## Pseudomonas aeruginosa thrS Threonine--tRNA ligase

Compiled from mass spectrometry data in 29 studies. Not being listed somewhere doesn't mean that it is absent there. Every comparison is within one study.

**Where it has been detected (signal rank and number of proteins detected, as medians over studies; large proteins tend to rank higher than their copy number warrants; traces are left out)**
* cultured cells (Pseudomonas aeruginosa with Pseudomonas phage phiKZ): rank 140 of 3000 (2 studies, 140 to 150)
* cultured cells (Pseudomonas aeruginosa with Pseudomonas phage WCHPA-P1): rank 190 of 3400 (1 study)
* cultured cells: rank 250 of 2600 (21 studies, middle half 180 to 310)
* pellicle biofilm: rank 260 of 1800 (1 study)
* intracellular in epithelial cells (Pseudomonas aeruginosa with Homo sapiens): rank 540 of 4200 (1 study)

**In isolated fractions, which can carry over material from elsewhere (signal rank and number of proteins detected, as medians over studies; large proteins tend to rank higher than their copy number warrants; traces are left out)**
* cultured cells, cell surface: rank 120 of 930 (1 study)
* cultured cells, culture medium: rank 87 of 440 (1 study)
* cultured cells, soluble fraction: rank 290 of 2200 (1 study)
* cultured cells, extracellular vesicles: rank 450 of 1800 (1 study)
* cultured cells, membranes: rank 760 of 3600 (1 study)

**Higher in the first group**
* nutrient-replete growth vs 48 h nitrogen starvation, in Pseudomonas aeruginosa UCBPP-PA14 cells in MOPS minimal medium: 2-fold (n=4)

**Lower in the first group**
* carbenicillin (4 h) vs untreated 4 h control, in Pseudomonas aeruginosa clinical isolate LESB58 grown in cation-adjusted Mueller-Hinton broth: 1.5-fold (n=4)
* 6 h vs 1 h of growth, in Pseudomonas aeruginosa PA14 liquid cultures: 1.7-fold (n=4)
* 10 h vs 1 h of growth, in Pseudomonas aeruginosa PA14 liquid cultures: 1.8-fold (n=4)